Clamp – Transcription factor Clamp in Drosophila melanogaster

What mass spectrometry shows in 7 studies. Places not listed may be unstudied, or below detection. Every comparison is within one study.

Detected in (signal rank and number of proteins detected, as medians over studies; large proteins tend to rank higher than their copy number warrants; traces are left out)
* S2R+ cells; #2800 of 4200 (1 study)
* prepupa; #4800 of 6900 (1 study)

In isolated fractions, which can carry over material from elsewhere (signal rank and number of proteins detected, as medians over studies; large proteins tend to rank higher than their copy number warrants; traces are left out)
* Kc167 cells, nucleus; #740 of 3600 (1 study)
* embryo, nucleus; #900 of 3600 (1 study)

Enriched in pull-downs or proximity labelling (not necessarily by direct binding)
* oligo-dT polyA+ RNA pull-downs from Drosophila S2 cells; UV crosslinked vs non-crosslinked: 3.8x (n=3)
* immunoprecipitates from Drosophila melanogaster S2 cells; anti-RPII215 IP vs control IgG IP, untreated cells: 2.5x (n=6)
* immunoprecipitates from Drosophila melanogaster S2 cells; anti-RPII215 IP from UV-irradiated cells vs control IgG IP: 2.3x (n=6)
* nuclear extracts of Drosophila S2 cells; hangover-GFP anti-GFP IP vs untagged control anti-GFP IP: 3.8x (n=3)